**PTPN23 Protein tyrosine phosphatase non-receptor type 23, Chlorocebus sabaeus**

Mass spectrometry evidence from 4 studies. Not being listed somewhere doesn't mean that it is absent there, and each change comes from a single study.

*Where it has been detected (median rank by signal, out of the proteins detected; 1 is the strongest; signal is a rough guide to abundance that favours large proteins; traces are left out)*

• Vero E6 cells (Chlorocebus sabaeus with Severe acute respiratory syndrome coronavirus 2)  #1300 of 4400 (3 studies, 1100 to 1700)
• Vero E6 cells  #1400 of 5100 (2 studies, 1300 to 1500)
• COS-7 cells  #3200 of 7900 (1 study)